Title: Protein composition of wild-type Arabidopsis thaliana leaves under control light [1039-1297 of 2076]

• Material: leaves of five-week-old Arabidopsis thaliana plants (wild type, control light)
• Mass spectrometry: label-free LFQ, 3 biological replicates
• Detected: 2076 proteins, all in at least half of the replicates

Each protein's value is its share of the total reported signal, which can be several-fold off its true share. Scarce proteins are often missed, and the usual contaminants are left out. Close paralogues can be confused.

1039. SKU5-similar 6 (SKS6) — 0.015%
1040. Fatty-acid-binding protein 1 (FAP1) — 0.015%
1041. Tripeptidyl-peptidase 2 (TPP2) — 0.015%
1042. Proline--tRNA ligase, cytoplasmic (At3g62120) — 0.015%
1043. 3-hydroxyacyl-[acyl-carrier-protein] dehydratase (At5g10160) — 0.015%
1044. Large ribosomal subunit protein bL20c (rpl20) — 0.015%, seen in 2 of 3
1045. Coatomer subunit delta (At5g05010) — 0.015%
1046. Heat shock protein 90-6, mitochondrial (HSP90-6) — 0.014%
1047. Nucleosome assembly protein 1;1 (NAP1;1) — 0.014%
1048. Leucine aminopeptidase 2, chloroplastic (LAP2) — 0.014%
1049. Peptidyl-prolyl cis-trans isomerase CYP37, chloroplastic (CYP37) — 0.014%
1050. Auxin-induced in root cultures protein 12 (AIR12) — 0.014%, seen in 2 of 3
1051. Ribonuclease TUDOR 2 (TSN2) — 0.014%
1052. BAG family molecular chaperone regulator 7 (BAG7) — 0.014%
1053. AT3g52230/F4F15_340 (F4F15.340) — 0.014%
1054. Phenylalanine--tRNA ligase, chloroplastic/mitochondrial (At3g58140) — 0.014%
1055. 3-isopropylmalate dehydrogenase 3, chloroplastic (IMDH3) — 0.014%
1056. Adenylylsulfatase HINT1 (HINT1) — 0.014%
1057. Protein disulfide-isomerase LQY1, chloroplastic (LQY1) — 0.014%
1058. Phosphatase IMPL1, chloroplastic (IMPL1) — 0.014%
1059. NADPH-dependent oxidoreductase 2-alkenal reductase (AER/P2) — 0.014%
1060. Translocon-associated protein subunit beta (At5g14030) — 0.014%
1061. NADH dehydrogenase [ubiquinone] flavoprotein 2, mitochondrial (At4g02580) — 0.014%
1062. Damage-control phosphatase At2g17340 (At2g17340) — 0.014%
1063. Glutaredoxin-C4 (GRXC4) — 0.014%
1064. At4g10300 (TRR14) — 0.014%
1065. Threonine--tRNA ligase, mitochondrial 1 (THRRS) — 0.014%
1066. Light-regulated protein 1, chloroplastic (LIR1) — 0.014%
1067. Polyadenylate-binding protein 4 (PAB4) — 0.014%
1068. Phosphoserine aminotransferase 1, chloroplastic (PSAT1) — 0.014%
1069. Acireductone dioxygenase 2 (ARD2/ARD3) — 0.014%
1070. NAD(P)-linked oxidoreductase superfamily protein (At2g21250) — 0.014%
1071. ABC transporter E family member 2 (ABCE2) — 0.014%
1072. NADH dehydrogenase [ubiquinone] iron-sulfur protein 7, mitochondrial (At5g11770) — 0.014%
1073. Rubisco methyltransferase family protein (SAFE1) — 0.014%
1074. 6-phosphogluconolactonase 3, chloroplastic (PGL3) — 0.014%
1075. Serine carboxypeptidase-like 8 (SCPL8) — 0.014%
1076. Uncharacterized protein F24G16.140 (F24G16.140) — 0.014%
1077. Adenylate kinase 5, chloroplastic (At5g35170) — 0.014%
1078. Alanine--tRNA ligase (ALATS) — 0.014%
1079. Metallo-hydrolase/oxidoreductase superfamily protein (T3M22.5) — 0.014%
1080. PsbP domain-containing protein 4, chloroplastic (PPD4) — 0.014%
1081. Mitochondrial import receptor subunit TOM40-1 (TOM40-1) — 0.014%
1082. Glyoxylate/hydroxypyruvate reductase A HPR2 (HPR2) — 0.014%
1083. At1g67350 (At1g67350) — 0.014%
1084. Translation initiation factor IF3-2, chloroplastic (IF3-2) — 0.014%
1085. Probable xyloglucan endotransglucosylase/hydrolase protein 7 (XTH7) — 0.014%
1086. Serine hydroxymethyltransferase 3, chloroplastic (SHM3) — 0.014%
1087. Eukaryotic translation initiation factor 3 subunit E (TIF3E1) — 0.014%
1088. Lysine--tRNA ligase, cytoplasmic (At3g11710) — 0.014%
1089. T-complex protein 1 subunit epsilon (CCT5) — 0.014%
1090. Protein RETICULATA-RELATED 4, chloroplastic (RER4) — 0.014%
1091. Fasciclin-like arabinogalactan protein 1 (FLA1) — 0.014%
1092. Zeta-carotene desaturase, chloroplastic/chromoplastic (ZDS1) — 0.014%
1093. Translation initiation factor IF-1, chloroplastic (At4g11175) — 0.014%
1094. Protein TAB2 homolog, chloroplastic (ATAB2) — 0.014%
1095. Fasciclin-like arabinogalactan protein 2 (FLA2) — 0.014%
1096. Superoxide dismutase [Fe] 2, chloroplastic (FSD2) — 0.014%
1097. Protein DJ-1 homolog B (DJ1B) — 0.014%
1098. Polyadenylate-binding protein RBP45B (RBP45B) — 0.014%
1099. Chaperone protein ClpB3, chloroplastic (CLPB3) — 0.014%
1100. Protein CURVATURE THYLAKOID 1C, chloroplastic (CURT1C) — 0.014%
1101. Probable fructokinase-6, chloroplastic (At1g66430) — 0.014%
1102. Probable N-acetyl-gamma-glutamyl-phosphate reductase, chloroplastic (At2g19940) — 0.014%
1103. Cytochrome c oxidase subunit 2 (COX2) — 0.014%
1104. UDP-glucose 6-dehydrogenase 4 (UGD4) — 0.014%
1105. Dolichyl-diphosphooligosaccharide--protein glycosyltransferase subunit 2 (RPN2) — 0.014%
1106. NADH dehydrogenase [ubiquinone] iron-sulfur protein 2 (NAD7) — 0.014%
1107. GDSL esterase/lipase At5g45950 (At5g45950) — 0.014%
1108. Phosphomannomutase (PMM) — 0.014%
1109. Alpha-soluble NSF attachment protein 2 (ASNAP2) — 0.014%
1110. Protein REDUCED CHLOROPLAST COVERAGE 2 (REC2) — 0.014%
1111. SKP1-like protein 1B (SKP1B) — 0.014%
1112. rRNA 2'-O-methyltransferase fibrillarin 1 (FIB1/FIB2) — 0.014%
1113. Reticulon-like protein B1 (RTNLB1) — 0.014%
1114. Protein disulfide isomerase-like 1-4 (PDIL1-4) — 0.013%
1115. Thiosulfate sulfurtransferase 16, chloroplastic (STR16) — 0.013%
1116. Fasciclin-like arabinogalactan protein 13 (FLA13) — 0.013%, seen in 2 of 3
1117. 3'(2'),5'-bisphosphate nucleotidase 1 (SAL1) — 0.013%
1118. Xylose isomerase (XYLA) — 0.013%
1119. 26S proteasome non-ATPase regulatory subunit 8 homolog A (RPN12A) — 0.013%
1120. Violaxanthin de-epoxidase, chloroplastic (VDE1) — 0.013%
1121. Dihydroorotase, mitochondrial (PYR4) — 0.013%
1122. Eukaryotic peptide chain release factor subunit 1-2 (ERF1-2/ERF1-3) — 0.013%
1123. Cell division protein FtsY homolog, chloroplastic (CPFTSY) — 0.013%
1124. Proteasome subunit beta type-2-B (PBD2) — 0.013%
1125. Protein PROTON GRADIENT REGULATION 5, chloroplastic (PGR5) — 0.013%, seen in 2 of 3
1126. Acetate/butyrate--CoA ligase AAE7, peroxisomal (AAE7) — 0.013%
1127. Long chain acyl-CoA synthetase 4 (LACS4) — 0.013%
1128. Pyrophosphate--fructose 6-phosphate 1-phosphotransferase subunit beta 2 (PFP-BETA2) — 0.013%
1129. Ras-related protein RABB1c (RABB1C) — 0.013%
1130. Outer envelope pore protein 16-3, chloroplastic/mitochondrial (OEP163) — 0.013%
1131. Ubiquitin-conjugating enzyme E2 10 (UBC10/UBC9/UBC8/…) — 0.013%, seen in 2 of 3
1132. Soluble inorganic pyrophosphatase 1 (PPA1/PPA5) — 0.013%
1133. Large ribosomal subunit protein eL28y (RPL28C) — 0.013%
1134. TBCC domain-containing protein 1 (At3g57890) — 0.013%
1135. Acid beta-fructofuranosidase 4, vacuolar (BFRUCT4) — 0.013%
1136. 4-alpha-glucanotransferase DPE2 (DPE2) — 0.013%
1137. Guanosine deaminase (GSDA) — 0.013%
1138. Monodehydroascorbate reductase 2 (MDAR2) — 0.013%
1139. UDP-D-apiose/UDP-D-xylose synthase 1 (AXS1) — 0.013%
1140. Probable aldo-keto reductase 4 (At1g60710) — 0.013%
1141. Eukaryotic translation initiation factor 3 subunit I (TIF3I1) — 0.013%
1142. Cytochrome P450, family 706, subfamily A, polypeptide 1 (CYP706A1) — 0.013%
1143. acid phosphatase (At3g44620) — 0.013%
1144. NADH-cytochrome b5 reductase-like protein (CBR2) — 0.013%
1145. Alanine--tRNA ligase, chloroplastic/mitochondrial (EMB86) — 0.013%
1146. FLUCTUATING-LIGHT-ACCLIMATION protein 1, chloroplastic (FLAP1) — 0.013%
1147. Proteasome subunit beta type-1 (PBF1) — 0.013%
1148. Chorismate synthase, chloroplastic (EMB1144) — 0.013%
1149. Adenine nucleotide alpha hydrolases-like superfamily protein (RD2) — 0.013%
1150. Probable 3-hydroxyisobutyrate dehydrogenase-like 1, mitochondrial (At4g29120) — 0.013%
1151. V-type proton ATPase subunit d1 (VHA-d1) — 0.013%
1152. Eukaryotic translation initiation factor 3 subunit B (TIF3B1) — 0.013%
1153. Cystathionine gamma-synthase 1, chloroplastic (CGS1) — 0.013%
1154. 26S proteasome regulatory subunit 4 homolog A (RPT2A/RPT2B) — 0.013%
1155. 5'-adenylylsulfate reductase 2, chloroplastic (APR2) — 0.013%
1156. Ferritin-3, chloroplastic (FER3) — 0.013%
1157. Glycerophosphodiester phosphodiesterase GDPDL3 (GDPDL3) — 0.013%
1158. 2-isopropylmalate synthase 2, chloroplastic (IPMS2) — 0.013%
1159. Thiosulfate/3-mercaptopyruvate sulfurtransferase 1, mitochondrial (STR1) — 0.013%
1160. Uridine 5'-monophosphate synthase (PYRE-F) — 0.013%
1161. Zeaxanthin epoxidase, chloroplastic (ZEP) — 0.013%
1162. Proteasome subunit alpha type-6-B (PAA2) — 0.013%
1163. Proteasome subunit beta type-3-A (PBC1/PBC2) — 0.013%
1164. Villin-2 (VLN2) — 0.013%
1165. Obg-like ATPase 1 (At1g56050) — 0.013%
1166. NADH--cytochrome b5 reductase 1 (CBR1) — 0.013%
1167. Stromal processing peptidase, chloroplastic (SPP) — 0.013%
1168. Toll/interleukin-1 receptor-like protein (TIR) — 0.013%
1169. Ras-related protein RABA1b (RABA1B) — 0.013%
1170. Eukaryotic translation initiation factor 3 subunit D (TIF3D1) — 0.013%
1171. UTP--glucose-1-phosphate uridylyltransferase 1 (UGP1) — 0.013%
1172. Peptide deformylase 1B, chloroplastic/mitochondrial (PDF1B) — 0.013%
1173. UDP-glycosyltransferase 74B1 (UGT74B1) — 0.013%
1174. MAR-binding filament-like protein 1 (MFP1) — 0.013%
1175. V-type proton ATPase subunit a3 (VHA-a3) — 0.013%
1176. V-type proton ATPase subunit F (VHA-F) — 0.013%
1177. Cytochrome c oxidase subunit 6b-1 (COX6B-1) — 0.013%
1178. Isopentenyl-diphosphate Delta-isomerase II, chloroplastic (IPP2) — 0.013%
1179. Anthranilate phosphoribosyltransferase, chloroplastic (PAT1) — 0.013%
1180. Hydroxyacylglutathione hydrolase cytoplasmic (GLX2-2) — 0.013%
1181. AT1G01800 protein (At1g01800) — 0.012%
1182. ABC transporter F family member 1 (ABCF1) — 0.012%
1183. phosphoglucomutase (alpha-D-glucose-1,6-bisphosphate-dependent) (At1g70820) — 0.012%
1184. Methionine aminopeptidase 1B, chloroplastic (MAP1B) — 0.012%
1185. Large ribosomal subunit protein eL13x (RPL13D) — 0.012%
1186. Probable fructokinase-1 (At2g31390) — 0.012%
1187. Protein SGT1 homolog B (SGT1B) — 0.012%
1188. T-complex protein 1 subunit zeta 1 (CCT6A) — 0.012%
1189. Actin-interacting protein 1-2 (AIP1-2) — 0.012%
1190. Eukaryotic translation initiation factor 3 subunit M (F14P3.15) — 0.012%
1191. Chloroplast envelope quinone oxidoreductase homolog (CEQORH) — 0.012%
1192. DEAD-box ATP-dependent RNA helicase 11 (RH11) — 0.012%
1193. Thylakoid lumenal protein TL20.3, chloroplastic (TL20.3) — 0.012%
1194. Eukaryotic translation initiation factor 3 subunit A (TIF3A1) — 0.012%
1195. Delta-1-pyrroline-5-carboxylate synthase A (P5CSA) — 0.012%
1196. Uncharacterized protein At5g42070 (MJC20.18) — 0.012%
1197. 2-C-methyl-D-erythritol 2,4-cyclodiphosphate synthase, chloroplastic (ISPF) — 0.012%
1198. 3-oxoacyl-[acyl-carrier-protein] synthase II, chloroplastic (KAS2) — 0.012%
1199. Ras-related protein RABG3f (RABG3F) — 0.012%
1200. NAP1-related protein 1 (NRP1) — 0.012%
1201. Eukaryotic peptide chain release factor GTP-binding subunit (At1g18070) — 0.012%
1202. Rhodanese-like/PpiC domain-containing protein 12, chloroplastic (At5g19370) — 0.012%
1203. Fe-S cluster assembly factor HCF101, chloroplastic (HCF101) — 0.012%
1204. Large ribosomal subunit protein bL19cz (At4g17560) — 0.012%
1205. 2Fe-2S ferredoxin-like superfamily protein (F21O3.19) — 0.012%
1206. Uncharacterized protein At2g34460, chloroplastic (At2g34460) — 0.012%
1207. Heterodimeric geranylgeranyl pyrophosphate synthase small subunit, chloroplastic (GGR) — 0.012%
1208. Peptidyl-prolyl cis-trans isomerase FKBP62 (FKBP62) — 0.012%
1209. AT1G60000 protein (At1g60000) — 0.012%
1210. Large ribosomal subunit protein eL20x (RPL18AC) — 0.012%
1211. Probable voltage-gated potassium channel subunit beta (KAB1) — 0.012%
1212. Binding partner of ACD11 1 (BPA1) — 0.012%
1213. GPI-anchored adhesin-like protein (MRO11.7) — 0.012%
1214. Uncharacterized protein At1g32220, chloroplastic (At1g32220) — 0.012%
1215. Probable protein phosphatase 2C 20 (PPC3-1.2) — 0.012%
1216. Cysteine synthase, mitochondrial (OASC) — 0.012%
1217. Methylthioalkylmalate synthase 1, chloroplastic (MAM1) — 0.012%
1218. Spermidine synthase 1 (SPDSYN1) — 0.012%
1219. Actin-depolymerizing factor 2 (ADF2) — 0.012%
1220. Eukaryotic translation initiation factor 3 subunit G (F24K9.7) — 0.012%
1221. Phosphoglucan, water dikinase, chloroplastic (GWD3) — 0.012%
1222. Peroxisomal fatty acid beta-oxidation multifunctional protein AIM1 (AIM1) — 0.012%
1223. Protein TIC 55, chloroplastic (TIC55) — 0.012%
1224. Protein GID8 homolog (GID8) — 0.012%, seen in 2 of 3
1225. Low-density receptor-like protein (MTG13.11) — 0.012%
1226. 26S proteasome regulatory subunit 10B homolog A (RPT4A/RPT4B) — 0.012%
1227. Homoserine kinase (HSK) — 0.012%
1228. Cyclase-associated protein 1 (CAP1) — 0.012%
1229. Lactoylglutathione lyase (At1g08110) — 0.012%
1230. Eukaryotic initiation factor 4A-III homolog (EIF4A3) — 0.012%
1231. Phosphoenolpyruvate carboxykinase (ATP) 1 (PCK1) — 0.012%
1232. Glutathione S-transferase L2, chloroplastic (GSTL2) — 0.012%
1233. UDP-sulfoquinovose synthase, chloroplastic (SQD1) — 0.012%
1234. Tropinone reductase homolog At2g29340 (At2g29340) — 0.012%
1235. Ankyrin repeat domain-containing protein 2B (AKR2B) — 0.012%
1236. Photosystem I chlorophyll a/b-binding protein 5, chloroplastic (LHCA5) — 0.012%
1237. Sodium/calcium exchanger NCL (NCL) — 0.012%
1238. Large ribosomal subunit protein bL33c (rpl33) — 0.012%
1239. Glutamate--tRNA ligase, chloroplastic/mitochondrial (OVA3) — 0.012%
1240. Coatomer subunit beta'-2 (At1g52360) — 0.012%
1241. Plant invertase/pectin methylesterase inhibitor superfamily protein (MMI9.18) — 0.012%
1242. Glutamate--tRNA ligase, cytoplasmic (At5g26710) — 0.012%
1243. Zinc finger BED domain-containing protein DAYSLEEPER (HAT) — 0.012%
1244. Galactokinase (GAL1) — 0.012%
1245. S-alkyl-thiohydroximate lyase SUR1 (SUR1) — 0.012%
1246. Sulfite oxidase (SOX) — 0.012%
1247. Importin subunit alpha-2 (IMPA2) — 0.012%
1248. Methyl-CpG-binding domain-containing protein 10 (MBD10) — 0.012%
1249. Glutamyl-tRNA(Gln) amidotransferase subunit B, chloroplastic/mitochondrial (GATB) — 0.012%
1250. Ribulose bisphosphate carboxylase/oxygenase activase, chloroplastic (At1g73110) — 0.012%
1251. Hexokinase-1 (HXK1) — 0.012%
1252. Peptidyl-prolyl cis-trans isomerase CYP26-2, chloroplastic (CYP26-2) — 0.012%
1253. Glucose-6-phosphate 1-dehydrogenase 1, chloroplastic (G6PD1) — 0.012%
1254. Peptidyl-prolyl cis-trans isomerase FKBP17-2, chloroplastic (FKBP17-2) — 0.012%
1255. Red chlorophyll catabolite reductase, chloroplastic (RCCR) — 0.012%
1256. Eukaryotic aspartyl protease family protein (F15G16.210) — 0.012%
1257. Protein disulfide isomerase-like 1-2 (PDIL1-2) — 0.012%
1258. Asparagine--tRNA ligase, cytoplasmic 1 (SYNC1) — 0.012%
1259. Acetyl-CoA acetyltransferase 2 (ACCT2) — 0.012%
1260. NAD(P)-binding Rossmann-fold superfamily protein (EMB2799) — 0.011%
1261. Thioredoxin F2, chloroplastic (At5g16400) — 0.011%
1262. Aldolase-type TIM barrel family protein (TRA2) — 0.011%
1263. Protein transport protein SEC31 homolog B (SEC31B) — 0.011%
1264. Glucan endo-1,3-beta-glucosidase, acidic isoform (BG2) — 0.011%
1265. Phosphoethanolamine N-methyltransferase 3 (NMT3) — 0.011%
1266. UDP-glucose 6-dehydrogenase 3 (UGD3) — 0.011%
1267. Farnesyl pyrophosphate synthase 1, mitochondrial (FPS1) — 0.011%
1268. (+)-neomenthol dehydrogenase (SDR1) — 0.011%
1269. 26S proteasome non-ATPase regulatory subunit 14 homolog (RPN11) — 0.011%
1270. Probable pyruvate kinase, cytosolic isozyme (At4g26390) — 0.011%
1271. Probable bifunctional methylthioribulose-1-phosphate dehydratase/enolase-phosphatase E1 (At5g53850) — 0.011%
1272. Heat shock 70 kDa protein 9, mitochondrial (HSP70-9) — 0.011%
1273. Isoflavone reductase homolog P3 (At1g75280) — 0.011%
1274. 3-oxo-Delta(4,5)-steroid 5-beta-reductase (VEP1) — 0.011%
1275. Proliferating cell nuclear antigen 2 (PCNA2) — 0.011%
1276. Probable nucleolar protein 5-2 (NOP5-2) — 0.011%
1277. NADH dehydrogenase [ubiquinone] iron-sulfur protein 8-B, mitochondrial (At1g16700) — 0.011%
1278. Ubiquitin-conjugating enzyme E2 variant 1D (UEV1D) — 0.011%
1279. D-3-phosphoglycerate dehydrogenase 3, chloroplastic (PGDH3) — 0.011%
1280. Thiohydroximate-O-sulfate sulfur/sulfate-lyase (nitrile-forming) NSP1 (NSP1/NSP4) — 0.011%
1281. 6-phosphofructo-2-kinase/fructose-2,6-bisphosphatase (FKFBP) — 0.011%
1282. Protein disulfide-isomerase 2-3 (PDIL2-3) — 0.011%
1283. Small ribosomal subunit protein eS17z (RPS17A) — 0.011%
1284. Epimerase family protein SDR39U1 homolog, chloroplastic (GC1) — 0.011%
1285. Large ribosomal subunit protein uL23cz/uL23cy (rpl23-A) — 0.011%
1286. Very-long-chain enoyl-CoA reductase (ECR) — 0.011%
1287. Magnesium-chelatase subunit ChlI-2, chloroplastic (CHLI2) — 0.011%
1288. Protein transport protein SEC13 homolog A (SEC13A) — 0.011%
1289. Delta-1-pyrroline-5-carboxylate dehydrogenase 12A1, mitochondrial (ALDH12A1) — 0.011%
1290. ATPase 11, plasma membrane-type (AHA11) — 0.011%
1291. Iron-sulfur cluster assembly SufBD family protein ABCI8, chloroplastic (ABCI8) — 0.011%
1292. Glycine--tRNA ligase, chloroplastic/mitochondrial 2 (EDD1) — 0.011%
1293. 3-isopropylmalate dehydrogenase 2, chloroplastic (IMDH2) — 0.011%
1294. 5'-methylthioadenosine nucleosidase (MTN1) — 0.011%
1295. peptidylprolyl isomerase (At2g30695) — 0.011%
1296. Pyrophosphate--fructose 6-phosphate 1-phosphotransferase subunit alpha 1 (PFP-ALPHA1) — 0.011%
1297. Carboxymethylenebutenolidase homolog (At1g35420) — 0.011%